GLN1-5 Glutamine synthetase cytosolic isozyme 1-5 in Arabidopsis thaliana

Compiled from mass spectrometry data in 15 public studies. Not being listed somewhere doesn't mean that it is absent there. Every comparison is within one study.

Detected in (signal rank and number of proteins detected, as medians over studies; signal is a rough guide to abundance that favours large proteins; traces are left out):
• dry seed  rank 150 of 2800 (1 study)
• seed  rank 190 of 1400 (3 studies, 160 to 490)
• mature pollen  rank 700 of 3700 (1 study)
• root  rank 1200 of 6200 (2 studies, 790 to 1500)
• seedling  rank 2400 of 5000 (5 studies, 1100 to 3900)
• whole plant  rank 5600 of 10000 (1 study)

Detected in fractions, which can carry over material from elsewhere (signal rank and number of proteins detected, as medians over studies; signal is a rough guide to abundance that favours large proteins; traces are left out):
• seed, monosomes  rank 750 of 6300 (1 study)
• seed, polysomes  rank 840 of 5300 (1 study)

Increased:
• Cvi-0 vs Col-0, imbibed seeds, monosomal fraction [seeds of Arabidopsis thaliana accession Cvi-0 vs seeds of Arabidopsis thaliana accession Col-0]: 2.7× (n=3)
• nitrogen starvation vs control with nitrogen, in atg7 knockout [Arabidopsis thaliana plants]: 9.1× (n=4)

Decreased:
• 48 h vs 26 h after imbibition [seeds of Arabidopsis thaliana Col-0]: 2.1× (n=3)